Title: Tafazzin (TAZ1), Saccharomyces cerevisiae [Q06510]

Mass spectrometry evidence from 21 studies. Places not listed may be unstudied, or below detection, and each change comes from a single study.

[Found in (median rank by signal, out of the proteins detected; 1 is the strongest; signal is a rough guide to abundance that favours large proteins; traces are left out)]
cultured cells | rank 2100 of 3900 (16 studies, middle half 1500 to 2300)

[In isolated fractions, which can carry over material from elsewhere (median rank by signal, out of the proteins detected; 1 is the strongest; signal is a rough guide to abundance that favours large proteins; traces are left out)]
cultured cells, ER membranes, Rtn1 immunoisolation | rank 570 of 2300 (1 study)
cultured cells, ER membranes, Elo3 immunoisolation | rank 560 of 2100 (1 study)
cultured cells, vacuolar membrane | rank 700 of 2600 (1 study)

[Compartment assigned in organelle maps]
mitochondrion | yeast cells

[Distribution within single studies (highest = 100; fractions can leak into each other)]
fractions of cultured cells: ER membranes, Rtn1 immunoisolation 100, carbonate-washed membranes 31, crude membranes 15, whole 12

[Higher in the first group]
wild-type Saccharomyces cerevisiae cells grown in SCD medium | rpn4 deletion vs wild type, both untreated | 2× (n=4)

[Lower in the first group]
whole-cell homogenate of Saccharomyces cerevisiae (strain SSY122) cells grown in SCD medium | 8 mM DTT (2 h) vs untreated | 1.8× (n=3)
mitochondria isolated from Saccharomyces cerevisiae YPH499 cells | 37 °C vs 23 °C in wild type | 2.5× (n=4)

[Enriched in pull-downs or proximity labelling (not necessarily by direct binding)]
streptavidin pull-downs of biotinylated proteins from isolated mitochondria of Saccharomyces cerevisiae | intermembrane space APEX vs no APEX, wild type | quantified only in WT IMS-APEX (n=4)

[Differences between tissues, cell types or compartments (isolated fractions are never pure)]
Saccharomyces cerevisiae cells expressing Elo3 bait grown in SCD complete medium | Elo3-isolated ER membranes vs whole cell lysate | 4.4× higher (n=3)
Saccharomyces cerevisiae cells expressing Rtn1 bait grown in SCD complete medium | Rtn1-isolated ER membranes vs whole cell lysate | 4.4× higher (n=3)